Proteome of endothelial cells isolated from zebrafish embryos (rows 1–328 of 1968)

Endothelial cells, which line blood vessels, were isolated from zebrafish embryos and analysed as whole-cell extracts. The study proposes that a population of blood-resident macrophages arises directly from endothelium of the main axial vessels. This transition is reported to be independent of Runx1, which hematopoietic stem cells need, and of Csf1r, which myeloid cells need.

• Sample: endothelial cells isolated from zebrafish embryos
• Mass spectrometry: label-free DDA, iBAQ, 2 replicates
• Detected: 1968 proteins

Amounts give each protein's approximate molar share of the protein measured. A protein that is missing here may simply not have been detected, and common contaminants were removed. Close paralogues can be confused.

Rank	Gene name	Protein	Amount (%)	Detected in
1	si:dkey-108k21.12	Histone H4	15	2/2
2	zgc:113984/h3f3a	Histone H3.2	8.7	2/2
3	si:ch211-113a14.11		7.3	2/2
4	actba	Actin, cytoplasmic 1	3.9	2/2
5	h2ax	Histone H2AX	2.4	2/2
6	si:dkey-108k21.21	Histone H1	2.2	2/2
7	uba52	Ubiquitin-ribosomal protein eL40 fusion protein	1.5	2/2
8	si:ch211-222l21.1	Prothymosin alpha	0.83	2/2
9	cfl1	Cofilin-1	0.83	2/2
10	calm1a	Calmodulin	0.78	2/2
11	atp5b	ATP synthase subunit beta	0.68	2/2
12	rplp2b	Large ribosomal subunit protein P2	0.67	2/2
13	cirbpb		0.66	2/2
14	ppiaa	Peptidyl-prolyl cis-trans isomerase	0.65	2/2
15	tubb4b	Tubulin beta chain	0.63	2/2
16	eef1a	Elongation factor 1-alpha	0.63	2/2
17	tpm3	Tropomyosin 3	0.61	2/2
18	krt8	Keratin, type II cytoskeletal 8	0.58	2/2
19	zgc:56493	Thioredoxin	0.58	2/2
20	zgc:163061	Histone H1	0.58	2/2
21	si:ch211-113a14.18	Histone H1	0.57	2/2
22	ywhae1	14-3-3 protein epsilon	0.54	2/2
23	h2az2a	Histone H2A.V	0.52	2/2
24	cyt1	Type I cytokeratin	0.5	2/2
25	MLC3SM	Myosin light chain alkali, smooth-muscle isoform	0.49	2/2
26	ppiab	Peptidyl-prolyl cis-trans isomerase	0.48	2/2
27	sumo3l/sumo3	Small ubiquitin-related modifier 3-like	0.45	2/2
28	pfn1	Profilin	0.4	2/2
29	atp5a1	ATP synthase subunit alpha	0.39	2/2
30	tuba8l4		0.39	2/2
31	slc25a5	ADP/ATP translocase	0.38	2/2
32	rps14	Small ribosomal subunit protein uS11	0.37	2/2
33	hnrnpaba	Heterogeneous nuclear ribonucleoprotein A/B	0.36	2/2
34	tuba8l		0.35	2/2
35	krt18	Keratin, type I cytoskeletal 18	0.34	2/2
36	atp5j	ATP synthase-coupling factor 6, mitochondrial	0.34	2/2
37	cirbpa	Cold-inducible RNA-binding protein A	0.33	2/2
38	hspa8	Heat shock cognate 71 kDa protein	0.32	2/2
39	fkbp1aa	Peptidyl-prolyl cis-trans isomerase	0.32	2/2
40	actc1b	Actin alpha cardiac muscle 1b	0.3	2/2
41	rpsa	Small ribosomal subunit protein uS2	0.29	2/2
42	naca	Nascent polypeptide-associated complex subunit alpha	0.29	2/2
43	h1-0	H1.0 linker histone	0.29	2/2
44	rps28	Small ribosomal subunit protein eS28	0.27	2/2
45	rps12	40S ribosomal protein S12	0.26	2/2
46	gapdh	Glyceraldehyde-3-phosphate dehydrogenase	0.26	2/2
47	rplp0	60S acidic ribosomal protein P0	0.26	2/2
48	banf1	Barrier-to-autointegration factor	0.24	2/2
49	rps19	Small ribosomal subunit protein eS19	0.24	2/2
50	rps24	40S ribosomal protein S24	0.23	2/2
51	rps26	40S ribosomal protein S26	0.23	2/2
52	khdrbs1a	KH domain-containing, RNA-binding, signal transduction-associated protein 1	0.23	2/2
53	myl12.1	Myosin, light chain 12, genome duplicate 1	0.23	2/2
54	anp32a	Acidic leucine-rich nuclear phosphoprotein 32 family member A	0.22	2/2
55	ran	GTP-binding nuclear protein Ran	0.22	2/2
56	rps18	Small ribosomal subunit protein uS13	0.21	2/2
57	mylpfa	Myosin regulatory light chain 2, skeletal muscle isoform A	0.21	2/2
58	rpl7a	60S ribosomal protein L7a	0.2	2/2
59	hnrnpa0b		0.2	2/2
60	hsp90ab1	Heat shock protein HSP 90-beta	0.2	2/2
61	rps8	Small ribosomal subunit protein eS8	0.2	2/2
62	prdx1	Peroxiredoxin-1	0.19	2/2
63	rplp1	Large ribosomal subunit protein P1	0.19	2/2
64	cfl1l	Cfl1 protein	0.19	2/2
65	hmga1a	High mobility group protein HMG-I/HMG-Y	0.19	2/2
66	seta	SET nuclear proto-oncogene a	0.18	2/2
67	ywhabb	14-3-3 protein beta/alpha-B	0.18	2/2
68	rps21	Small ribosomal subunit protein eS21	0.18	2/2
69	rpl6	Large ribosomal subunit protein eL6	0.18	2/2
70	rpl23a	Large ribosomal subunit protein uL23	0.18	2/2
71	rps4x	Small ribosomal subunit protein eS4	0.18	2/2
72	ywhaqb	14-3-3 protein theta	0.18	2/2
73	hspe1	10 kDa heat shock protein, mitochondrial	0.18	2/2
74	ldhba	L-lactate dehydrogenase B-A chain	0.17	2/2
75	rps3		0.17	2/2
76	eef2b	Elongation factor 2b	0.17	2/2
77	rpl28	Large ribosomal subunit protein eL28	0.17	2/2
78	rpl31	Large ribosomal subunit protein eL31	0.17	2/2
79	eno3	Enolase	0.16	2/2
80	p4hb	Protein disulfide-isomerase	0.16	2/2
81	rpl14	Large ribosomal subunit protein eL14	0.16	2/2
82	hnrnpa1a		0.16	2/2
83	rpl11	Large ribosomal subunit protein uL5	0.16	2/2
84	histh1l		0.15	2/2
85	tpt1	Translationally-controlled tumor protein homolog	0.15	2/2
86	rpl19	Large ribosomal subunit protein eL19	0.15	2/2
87	fabp4a	Fatty acid binding protein 11a	0.15	2/2
88	ptmab	Prothymosin alpha-B	0.15	2/2
89	cox5aa	Cytochrome c oxidase subunit 5A, mitochondrial	0.14	1/2
90	gnb2l1	Small ribosomal subunit protein RACK1	0.14	2/2
91	hmgb2a		0.14	2/2
92	vtg2	Vitellogenin 2	0.14	2/2
93	tuba1b	Tubulin alpha chain	0.14	2/2
94	sod1	Superoxide dismutase [Cu-Zn]	0.14	2/2
95	atp5ib		0.14	2/2
96	hspa5		0.14	2/2
97	rpl35	Large ribosomal subunit protein uL29	0.14	2/2
98	rps7	Small ribosomal subunit protein eS7	0.14	2/2
99	cbx3a	Chromobox homolog 3a (HP1 gamma homolog, Drosophila)	0.14	2/2
100	ywhaz	14-3-3 protein zeta/delta	0.14	2/2
101	rpl12	Large ribosomal subunit protein uL11	0.14	2/2
102	aldoaa	Fructose-bisphosphate aldolase	0.14	2/2
103	rps10	Ribosomal protein S10	0.14	2/2
104	rps25	Small ribosomal subunit protein eS25	0.14	2/2
105	mdh2	Malate dehydrogenase	0.14	2/2
106	fabp3	Fatty acid-binding protein 3, muscle and heart	0.14	2/2
107	rpl13	Large ribosomal subunit protein eL13	0.13	2/2
108	nme2b.2	Nucleoside diphosphate kinase	0.13	2/2
109	tpm4a	Tropomyosin 4	0.13	2/2
110	myhz1.1	Myosin, heavy polypeptide 1.1, skeletal muscle	0.13	2/2
111	stmn1a	Stathmin	0.13	2/2
112	pfn2b	Profilin	0.13	2/2
113	gyg1a		0.13	2/2
114	rpl23	Large ribosomal subunit protein uL14	0.13	2/2
115	pcna	Proliferating cell nuclear antigen	0.13	2/2
116	rpl18	60S ribosomal protein L18	0.13	2/2
117	A0A1L1QZG0		0.12	2/2
118	ranbp1	Ran-specific GTPase-activating protein	0.12	2/2
119	ppib	Peptidyl-prolyl cis-trans isomerase	0.12	2/2
120	rpl24	Large ribosomal subunit protein eL24	0.12	2/2
121	A0A2R8QN47		0.12	2/2
122	si:ch73-368j24.11	Histone H1	0.12	2/2
123	rps3a	Small ribosomal subunit protein eS1	0.12	2/2
124	si:ch211-251f6.6	Fish-egg lectin-like isoform X1	0.12	2/2
125	rps16	Small ribosomal subunit protein uS9	0.12	2/2
126	rps6	40S ribosomal protein S6	0.11	2/2
127	rps11	Small ribosomal subunit protein uS17	0.11	2/2
128	A0A0R4IGN3		0.11	2/2
129	atp5pd	ATP synthase subunit d, mitochondrial	0.11	2/2
130	rap1b	Ras-related protein Rap-1b	0.11	2/2
131	prkar2aa	cAMP-dependent protein kinase type II-alpha regulatory subunit	0.11	1/2
132	rpl13a	Large ribosomal subunit protein uL13	0.11	2/2
133	ywhabl	Tyrosine 3-monooxygenase/tryptophan 5-monooxygenase activation protein, beta polypeptide like isoform X1	0.11	2/2
134	lmnb2	Lamin-B2	0.11	2/2
135	tpi1b	Triosephosphate isomerase B	0.11	2/2
136	vdac2	Non-selective voltage-gated ion channel VDAC2	0.1	2/2
137	rpl7	Large ribosomal subunit protein uL30	0.1	2/2
138	eif4a1a	RNA helicase	0.1	2/2
139	prdx2	Peroxiredoxin-1	0.1	2/2
140	snrpe	Small nuclear ribonucleoprotein E	0.1	2/2
141	E7F4R9	Isocitrate dehydrogenase	0.1	2/2
142	gdi2		0.1	2/2
143	icn	Protein S100	0.1	2/2
144	rbbp7	Histone-binding protein RBBP7	0.1	2/2
145	atp1a1a.1	Sodium/potassium-transporting ATPase subunit alpha	0.1	2/2
146	rpl30	Large ribosomal subunit protein eL30	0.1	2/2
147	hsp90b1	Endoplasmin	0.099	2/2
148	hnrnpa1b		0.099	2/2
149	rpl22	Large ribosomal subunit protein eL22	0.098	2/2
150	ncl	Nucleolin	0.097	2/2
151	zgc:77517		0.097	2/2
152	dynll1	Dynein light chain	0.097	2/2
153	rpl9	Large ribosomal subunit protein uL6	0.097	2/2
154	rpl38	Large ribosomal subunit protein eL38	0.096	2/2
155	rps9	Small ribosomal subunit protein uS4	0.096	2/2
156	rab11bb	small monomeric GTPase	0.095	2/2
157	rpl4	Ribosomal protein L4	0.095	2/2
158	pfdn5	Prefoldin subunit 5	0.094	1/2
159	hnrnpa0l	Heterogeneous nuclear ribonucleoprotein A0,-like	0.093	2/2
160	A0A0R4IPH2		0.093	2/2
161	rps2	Small ribosomal subunit protein uS5	0.093	2/2
162	s100a1	Protein S100	0.093	1/2
163	rps13	Small ribosomal subunit protein uS15	0.092	2/2
164	atp5d		0.092	1/2
165	hmgb2b	High mobility group protein B2	0.09	2/2
166	myl1	Myosin, light chain 1, alkali; skeletal, fast	0.09	2/2
167	hspd1	60 kDa heat shock protein, mitochondrial	0.09	2/2
168	rps23	Small ribosomal subunit protein uS12	0.09	2/2
169	erh	Enhancer of rudimentary homolog	0.089	1/2
170	eif5a2	Eukaryotic translation initiation factor 5A	0.089	2/2
171	zgc:110425		0.089	2/2
172	pfn2l	Profilin	0.088	2/2
173	ptmaa	Prothymosin alpha-A	0.085	2/2
174	rplp2		0.085	2/2
175	hnrnpabb	Heterogeneous nuclear ribonucleoprotein A/B	0.084	2/2
176	rpl35a	Large ribosomal subunit protein eL33	0.084	2/2
177	vcp	Transitional endoplasmic reticulum ATPase	0.083	2/2
178	eef1g	Elongation factor 1-gamma	0.083	2/2
179	pvalb1	Parvalbumin	0.081	1/2
180	eef1b2		0.08	2/2
181	tpma	Tropomyosin alpha-1 chain	0.079	2/2
182	psma1	Proteasome subunit alpha type	0.078	2/2
183	rpl18a	Large ribosomal subunit protein eL20	0.078	2/2
184	cox4i1	Cytochrome c oxidase subunit 4	0.077	2/2
185	igf2bp1	Insulin-like growth factor 2 mRNA-binding protein 1	0.077	2/2
186	lasp1	LIM and SH3 domain protein 1	0.077	2/2
187	elavl1	ELAV-like protein	0.077	2/2
188	ahcy	Adenosylhomocysteinase	0.076	2/2
189	ctsd	Cathepsin D	0.076	2/2
190	rpl8	Large ribosomal subunit protein uL2	0.076	2/2
191	snrpg	Small nuclear ribonucleoprotein G	0.075	2/2
192	snrpd3l	Small nuclear ribonucleoprotein Sm D3	0.075	2/2
193	ddx39ab	RNA helicase	0.074	2/2
194	rps5	Small ribosomal subunit protein uS7	0.073	2/2
195	atp5po	ATP synthase peripheral stalk subunit OSCP, mitochondrial	0.073	2/2
196	si:dkey-261m9.12	Histone H1	0.072	1/2
197	hnrnpa0a	Heterogeneous nuclear ribonucleoprotein A0a	0.072	2/2
198	rpl15	Ribosomal protein L15	0.071	2/2
199	rpl10a	Large ribosomal subunit protein uL1	0.071	2/2
200	rpl26	Ribosomal protein L26	0.071	2/2
201	rpl17	Large ribosomal subunit protein uL22	0.071	2/2
202	rpl36	Large ribosomal subunit protein eL36	0.07	1/2
203	uqcrb	Cytochrome b-c1 complex subunit 7	0.07	2/2
204	rpl21	Large ribosomal subunit protein eL21	0.069	2/2
205	ybx1	Y-box-binding protein 1	0.069	2/2
206	taf15	TAF15 RNA polymerase II, TATA box-binding protein (TBP)-associated factor	0.069	2/2
207	cotl1	Coactosin-like protein	0.069	2/2
208	zgc:171772	60S ribosomal protein L37a	0.068	2/2
209	rab1ab	RAB1A, member RAS oncogene family	0.067	2/2
210	mdh1aa	Malate dehydrogenase	0.067	2/2
211	DKEY-238C7.11	ADP-ribosylation factor	0.067	2/2
212	srsf3b	Serine/arginine-rich splicing factor 3	0.067	2/2
213	srsf1a	Serine/arginine-rich splicing factor 1A	0.066	2/2
214	lmnb1	Lamin B1	0.066	2/2
215	myh9b		0.066	2/2
216	rpl27	Large ribosomal subunit protein eL27	0.066	2/2
217	snu13b	NHP2-like protein 1	0.066	2/2
218	phb	Prohibitin	0.066	2/2
219	rpl3		0.065	2/2
220	nap1l1	Nap1l1 protein	0.065	2/2
221	c1qbp	Complement component 1 Q subcomponent-binding protein, mitochondrial	0.065	2/2
222	abracl	Costars family protein ABRACL	0.064	1/2
223	ssr4		0.064	2/2
224	ywhaba	14-3-3 protein beta/alpha-A	0.063	2/2
225	gstp1		0.063	2/2
226	flot2a	Flotillin-2a	0.063	2/2
227	slc25a3b	Solute carrier family 25 member 3	0.063	2/2
228	flot1b	Flotillin	0.061	2/2
229	rps15a	Small ribosomal subunit protein uS8	0.061	2/2
230	gmfb	Glia maturation factor	0.06	2/2
231	anp32e	Acidic leucine-rich nuclear phosphoprotein 32 family member E	0.059	2/2
232	rbm4.3	RNA-binding motif protein 4.3	0.058	2/2
233	actn4	Actinin, alpha 4	0.058	2/2
234	rpl34	Large ribosomal subunit protein eL34	0.057	1/2
235	apoa2	Apolipoprotein A-II	0.056	2/2
236	sod2	Superoxide dismutase	0.055	2/2
237	psma5	Proteasome subunit alpha type	0.055	2/2
238	hmgn1b	Non-histone chromosomal protein HMG-like	0.055	2/2
239	tpd52l2a	Tpd52 like 2a isoform 1	0.054	2/2
240	anxa5b	Annexin	0.053	2/2
241	calr3a	Calreticulin	0.052	2/2
242	ufm1	Ubiquitin-fold modifier 1	0.05	2/2
243	uchl1	Ubiquitin carboxyl-terminal hydrolase	0.05	2/2
244	hnrnpdl	Heterogeneous nuclear ribonucleoprotein D-like	0.05	2/2
245	atp5l	ATP synthase subunit g	0.049	2/2
246	eif1	Eukaryotic translation initiation factor 1	0.049	2/2
247	zgc:162944	Uncharacterized protein LOC569993	0.049	2/2
248	tcp1	T-complex protein 1 subunit alpha	0.049	2/2
249	aldob	Fructose-bisphosphate aldolase B	0.049	2/2
250	capza1a		0.048	2/2
251	rpn2		0.048	2/2
252	A0A1L1QZF2		0.048	2/2
253	fubp1	Far upstream element (FUSE)-binding protein 1	0.048	2/2
254	aldh2.2		0.047	2/2
255	ndufs6		0.047	1/2
256	calr3b	Calreticulin	0.047	2/2
257	cox7a2a		0.047	2/2
258	park7	Parkinson disease protein 7 homolog	0.047	2/2
259	cap1	Adenylyl cyclase-associated protein	0.046	2/2
260	sbds		0.046	1/2
261	mtpn	Myotrophin	0.046	1/2
262	atp5c1	ATP synthase subunit gamma	0.046	2/2
263	pkma	Pyruvate kinase	0.046	2/2
264	psma4	Proteasome subunit alpha type	0.045	2/2
265	cct8	T-complex protein 1 subunit theta	0.044	2/2
266	lyz		0.044	2/2
267	hspa9		0.044	2/2
268	tktb	transketolase	0.044	2/2
269	acadm	Medium-chain specific acyl-CoA dehydrogenase, mitochondrial	0.044	2/2
270	aldh6a1	Methylmalonate-semialdehyde/malonate-semialdehyde dehydrogenase [acylating], mitochondrial	0.044	2/2
271	psma8	Proteasome subunit alpha type	0.043	2/2
272	prmt1	type I protein arginine methyltransferase	0.043	2/2
273	cd81a	Tetraspanin	0.043	2/2
274	arf4a	ADP-ribosylation factor	0.043	2/2
275	sfpq		0.042	2/2
276	ctsla	Cathepsin La	0.042	2/2
277	sec61g	Protein transport protein Sec61 subunit gamma	0.042	2/2
278	A0A0G2KUJ0		0.042	2/2
279	psmb3	Proteasome subunit beta type	0.041	2/2
280	h1fx		0.041	1/2
281	marcksl1b	MARCKS-related protein 1-B	0.041	2/2
282	u2af1		0.041	2/2
283	pgk1	Phosphoglycerate kinase	0.04	2/2
284	rab2a	RAB2A, member RAS oncogene family	0.04	2/2
285	eno1a	Enolase	0.04	2/2
286	capzb	F-actin-capping protein subunit beta	0.04	2/2
287	tagln2	Transgelin	0.04	2/2
288	ppa1b		0.04	2/2
289	vtg7		0.04	2/2
290	sri	Sorcin	0.039	1/2
291	canx	Calnexin	0.039	2/2
292	serbp1a	SERPINE1 mRNA binding protein 1	0.039	2/2
293	sub1a	Activated RNA polymerase II transcriptional coactivator p15	0.039	2/2
294	vdac3	Non-selective voltage-gated ion channel VDAC3	0.039	1/2
295	msna	Moesin a	0.038	2/2
296	spna2		0.038	2/2
297	dynlrb1	Dynein light chain roadblock	0.038	1/2
298	clic4	Chloride intracellular channel protein	0.038	2/2
299	vdac1	Non-selective voltage-gated ion channel VDAC1	0.038	2/2
300	ppp2r4	Serine/threonine-protein phosphatase 2A activator	0.038	1/2
301	cox6b2	Cytochrome c oxidase subunit	0.037	1/2
302	snrpd1	Small nuclear ribonucleoprotein Sm D1	0.037	2/2
303	rpl32	60S ribosomal protein L32	0.037	2/2
304	cyb5a	Cytochrome b5	0.037	1/2
305	tnnc2.2	Troponin C, skeletal muscle	0.037	1/2
306	pfdn4	Prefoldin subunit 4	0.037	1/2
307	rps27.1	40S ribosomal protein S27	0.037	2/2
308	gnb1b	Gnb1l protein	0.036	2/2
309	rbm8a	RNA-binding protein 8A	0.036	2/2
310	A0A0R4IRS8		0.036	2/2
311	dbi	Acyl-CoA-binding protein	0.036	1/2
312	syncrip	Heterogeneous nuclear ribonucleoprotein Q	0.036	2/2
313	arpc4	Actin-related protein 2/3 complex subunit 4	0.036	2/2
314	npm1a	Nucleophosmin	0.036	2/2
315	pabpc1a	Polyadenylate-binding protein 1A	0.036	2/2
316	h2afy2	Core histone macro-H2A	0.035	2/2
317	glud1b	glutamate dehydrogenase [NAD(P)(+)]	0.035	2/2
318	nutf2l	Nuclear transport factor 2	0.035	1/2
319	mt-atp8	ATP synthase F(0) complex subunit 8	0.035	2/2
320	aco2		0.034	2/2
321	arf3b	ADP-ribosylation factor	0.034	2/2
322	lsm8	U6 snRNA-associated Sm-like protein LSm8	0.034	1/2
323	etfa	Electron transfer flavoprotein subunit alpha	0.034	2/2
324	nedd8	Ubiquitin-like protein NEDD8	0.034	2/2
325	snrpd2	Small nuclear ribonucleoprotein Sm D2	0.034	2/2
326	psmb6	Proteasome subunit beta type	0.034	2/2
327	uqcr10	Complex III subunit 9	0.034	2/2
328	atp1a1a.4		0.034	2/2

Core histones, linker histone H1 variants and cytoplasmic actin lead the list. Ribosomal proteins, ATP synthase subunits and cytoskeletal proteins such as cofilin and profilin follow. The keratins krt8, krt18 and cyt1 also rank high, as do the muscle proteins MLC3SM and actc1b, while no endothelial marker ranks among them. This suggests the sorted cells carry over skin and muscle cells from dissociating whole embryos.